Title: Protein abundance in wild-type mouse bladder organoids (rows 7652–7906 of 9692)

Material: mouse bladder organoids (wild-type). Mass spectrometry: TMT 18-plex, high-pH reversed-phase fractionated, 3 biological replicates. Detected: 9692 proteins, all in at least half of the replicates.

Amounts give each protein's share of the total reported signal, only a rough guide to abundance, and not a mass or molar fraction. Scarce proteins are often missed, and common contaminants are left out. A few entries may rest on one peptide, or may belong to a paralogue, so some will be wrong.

Tmem129: 3.8 ppm; Spred1: 3.8 ppm; Prkcz: 3.8 ppm; Elk4: 3.8 ppm; Tceal8: 3.8 ppm; Znf771: 3.8 ppm; Ereg: 3.8 ppm; Tmsb4x: 3.8 ppm; Xylt2: 3.8 ppm; Arhgap19: 3.8 ppm.
Cript: 3.8 ppm; Fkrp: 3.8 ppm; Atg4c: 3.8 ppm; Mllt11: 3.8 ppm; F8a1: 3.8 ppm; Tmem160: 3.8 ppm; Tnfaip1: 3.8 ppm; Fgd1: 3.8 ppm; Apex2: 3.8 ppm; Gjb3: 3.8 ppm.
Megf9: 3.8 ppm; Mbp: 3.8 ppm; Ppp1r14c: 3.8 ppm; Dyrk1b: 3.8 ppm; Tmem101: 3.8 ppm; Mafk: 3.8 ppm; Ticam1: 3.8 ppm; Arhgap26: 3.8 ppm; Foxc1: 3.8 ppm; Zbtb10: 3.7 ppm.
Arid5a: 3.7 ppm; Ogg1: 3.7 ppm; Slc41a1: 3.7 ppm; Cep57: 3.7 ppm; Bhlhe40: 3.7 ppm; Gm49337: 3.7 ppm; Brwd3: 3.7 ppm; Btbd9: 3.7 ppm; Cenpu: 3.7 ppm; Fam8a1: 3.7 ppm.
Psrc1: 3.7 ppm; Acvr1b: 3.7 ppm; Elfn1: 3.7 ppm; Pomk: 3.7 ppm; Lins1: 3.7 ppm; Serpinb3b: 3.7 ppm; Aadat: 3.7 ppm; Gmcl1: 3.7 ppm; Trpc4ap: 3.7 ppm; Kif26a: 3.7 ppm.
Atg101: 3.7 ppm; Zfp790: 3.7 ppm; Chrm4: 3.7 ppm; Poc1a: 3.7 ppm; Tmem135: 3.7 ppm; Myom1: 3.7 ppm; Mocs2: 3.7 ppm; Supt3: 3.7 ppm; Wwc1: 3.7 ppm; Firrm: 3.7 ppm.
Dtwd1: 3.7 ppm; Dipk2a: 3.7 ppm; Unkl: 3.7 ppm; Mier3: 3.7 ppm; Clcn4: 3.7 ppm; Mier2: 3.7 ppm; Abcc10: 3.7 ppm; B3glct: 3.7 ppm; Gnb5: 3.7 ppm; Slc31a1: 3.7 ppm.
Zcchc7: 3.7 ppm; Adck2: 3.7 ppm; Txndc11: 3.7 ppm; Uqcc5: 3.6 ppm; Panx1: 3.6 ppm; Nthl1: 3.6 ppm; Rab7b: 3.6 ppm; Uqcc4: 3.6 ppm; Cenpo: 3.6 ppm; Ybey: 3.6 ppm.
Rad54b: 3.6 ppm; Il18r1: 3.6 ppm; Stard3nl: 3.6 ppm; Sgk3: 3.6 ppm; Umad1: 3.6 ppm; Slc35b3: 3.6 ppm; Borcs7: 3.6 ppm; Smo: 3.6 ppm; Rsrp1: 3.6 ppm; Cep95: 3.6 ppm.
Clrn3: 3.6 ppm; Olfm3: 3.6 ppm; Ninl: 3.6 ppm; Nmes1: 3.6 ppm; Tmem161b: 3.6 ppm; Gchfr: 3.6 ppm; Slx4: 3.6 ppm; Bcl7b: 3.5 ppm; Ccnb2: 3.5 ppm; Phf13: 3.5 ppm.
Rmnd1: 3.5 ppm; Ptpn4: 3.5 ppm; Dixdc1: 3.5 ppm; Rhbdd1: 3.5 ppm; Rnf220: 3.5 ppm; Ccdc120: 3.5 ppm; Mpnd: 3.5 ppm; Extl2: 3.5 ppm; Nipal1: 3.5 ppm; Fxyd3: 3.5 ppm.
Ankra2: 3.5 ppm; Tekt2: 3.5 ppm; Sdcbp2: 3.5 ppm; Cep78: 3.5 ppm; Mettl25: 3.5 ppm; Pdik1l: 3.5 ppm; Nod1: 3.5 ppm; Ebpl: 3.5 ppm; Syt11: 3.5 ppm; Bst2: 3.5 ppm.
Lypd8l: 3.5 ppm; Fnip1: 3.5 ppm; Zfp958: 3.5 ppm; Fosl1: 3.5 ppm; Rad51c: 3.5 ppm; Fam204a: 3.5 ppm; Scnm1: 3.4 ppm; Acss1: 3.4 ppm; Ino80d: 3.4 ppm; Decr1: 3.4 ppm.
Tmprss15: 3.4 ppm; Dnajc30: 3.4 ppm; Rfx2: 3.4 ppm; Epc2: 3.4 ppm; Znf260: 3.4 ppm; Cby1: 3.4 ppm; Evi5l: 3.4 ppm; Flywch2: 3.4 ppm; Trim7: 3.4 ppm; Fnip2: 3.4 ppm.
H2-Oa: 3.4 ppm; Gpatch2: 3.4 ppm; Dffb: 3.4 ppm; Ctdspl2: 3.4 ppm; Zc3h10: 3.4 ppm; Bckdhb: 3.4 ppm; Zfp57: 3.4 ppm; Kmt2e: 3.4 ppm; Dnal4: 3.4 ppm; Prxl2c: 3.4 ppm.
Mthfr: 3.4 ppm; Hbp1: 3.4 ppm; Trim35: 3.4 ppm; Psapl1: 3.4 ppm; Ankrd44: 3.4 ppm; Phlpp2: 3.4 ppm; Parm1: 3.4 ppm; Polr3k: 3.4 ppm; Gm20503: 3.4 ppm; Sdhaf1: 3.4 ppm.
Neil1: 3.4 ppm; Pole4: 3.4 ppm; Q9CWB7 (Glutaredoxin-like protein C5orf63 homolog): 3.4 ppm; Marchf7: 3.3 ppm; Tbc1d14: 3.3 ppm; Sacs: 3.3 ppm; Rsl24d1: 3.3 ppm; Hmgn3: 3.3 ppm; Snx11: 3.3 ppm; D3Ertd751e: 3.3 ppm.
Hycc2: 3.3 ppm; Recql4: 3.3 ppm; Rbx1: 3.3 ppm; Rac3: 3.3 ppm; Tomm40l: 3.3 ppm; Gpr87: 3.3 ppm; Dusp23: 3.3 ppm; Ostm1: 3.3 ppm; Rsad1: 3.3 ppm; Pjvk: 3.3 ppm.
Asnsd1: 3.3 ppm; Kctd17: 3.3 ppm; Enkd1: 3.3 ppm; Mipol1: 3.3 ppm; Slc19a1: 3.3 ppm; Serac1: 3.3 ppm; Cacnb3: 3.3 ppm; Cenpp: 3.3 ppm; Phf12: 3.3 ppm; Tmtc2: 3.3 ppm.
Swsap1: 3.3 ppm; Serpinb3c: 3.3 ppm; Plk2: 3.3 ppm; Naa80: 3.3 ppm; Alms1: 3.3 ppm; Cdk20: 3.3 ppm; Reep6: 3.2 ppm; Rce1: 3.2 ppm; Tmem234: 3.2 ppm; Ptov1: 3.2 ppm.
Ccdc175: 3.2 ppm; Mterf1b: 3.2 ppm; Clec2d: 3.2 ppm; Aagab: 3.2 ppm; Nectin3: 3.2 ppm; Pfkfb1: 3.2 ppm; Bcl2: 3.2 ppm; Zdhhc8: 3.2 ppm; Gtf2ird1: 3.2 ppm; Zbtb9: 3.2 ppm.
Ssx2ip: 3.2 ppm; Spry2: 3.2 ppm; Ing4: 3.2 ppm; Lyrm9: 3.2 ppm; Patz1: 3.2 ppm; Reps2: 3.2 ppm; Ikzf5: 3.2 ppm; Sdccag8: 3.2 ppm; Mtg2: 3.2 ppm; Usp31: 3.2 ppm.
Nfe2l2: 3.2 ppm; Olfr820: 3.2 ppm; Mapk11: 3.2 ppm; Dll1: 3.2 ppm; Nagpa: 3.2 ppm; Ube2l6: 3.2 ppm; Nadsyn1: 3.2 ppm; Macir: 3.2 ppm; Rcan3: 3.2 ppm; Mzt2: 3.1 ppm.
Trp53rka: 3.1 ppm; Fads2b: 3.1 ppm; Slc35a2: 3.1 ppm; Hoxa10: 3.1 ppm; Tshz3: 3.1 ppm; Prr11: 3.1 ppm; Kiz: 3.1 ppm; Tor2a: 3.1 ppm; Crppa: 3.1 ppm; Cfap300: 3.1 ppm.
Pdcd2: 3.1 ppm; Pik3ap1: 3.1 ppm; Plekhs1: 3.1 ppm; Ctu1: 3.1 ppm; Metrn: 3.1 ppm; Ptpn18: 3.1 ppm; Rnpc3: 3.1 ppm; Cradd: 3.1 ppm; Ltb4r: 3.1 ppm; Mcts2: 3.1 ppm.
Ssc4d: 3.1 ppm; Cramp1: 3.1 ppm; Cdk10: 3.1 ppm; Gfod2: 3.1 ppm; Pitpnm2: 3.1 ppm.